# Caenorhabditis elegans Rod_C domain-containing protein (CELE_F56G4.6) [Q9XUY0]

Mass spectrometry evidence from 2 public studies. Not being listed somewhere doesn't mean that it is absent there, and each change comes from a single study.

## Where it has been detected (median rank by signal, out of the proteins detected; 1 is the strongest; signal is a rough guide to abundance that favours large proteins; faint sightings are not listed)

• young adult | rank 2500 of 5400 (1 study)

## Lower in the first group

• UV-B (60 mJ/cm2, 6 h) vs mock treatment [whole L1 larvae of Caenorhabditis elegans (wild type N2)]: 1.8-fold (n=5)
• UV-B (60 mJ/cm2, 6 h) vs mock treatment [whole L1 larvae of Caenorhabditis elegans lin-52(n771) mutants]: 1.7-fold (n=5)